# Canis lupus ARL3 – ADP ribosylation factor like GTPase 3 [E2RAG8]

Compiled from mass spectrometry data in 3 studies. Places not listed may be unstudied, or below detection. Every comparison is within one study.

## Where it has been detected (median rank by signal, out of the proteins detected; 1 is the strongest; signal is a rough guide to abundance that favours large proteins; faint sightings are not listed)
• endothelial colony-forming cells  no. 1000 of 7200 (1 study)
• SI-6 cells (Canis lupus familiaris with Influenza A virus)  no. 580 of 1300 (1 study)
• MDCK cells (Canis lupus familiaris with Influenza A virus)  no. 720 of 1300 (1 study)

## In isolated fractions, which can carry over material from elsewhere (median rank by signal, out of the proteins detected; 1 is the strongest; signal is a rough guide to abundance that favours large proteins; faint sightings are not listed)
• cerebrospinal fluid, extracellular vesicles  no. 180 of 1300 (1 study)

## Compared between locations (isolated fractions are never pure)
• SEC fraction 3 vs SEC fraction 4 — pooled cerebrospinal fluid from dogs — 4.5x higher (n=3)
• SEC fraction 3 vs SEC fraction 5 — pooled cerebrospinal fluid from dogs — 77x higher (n=3)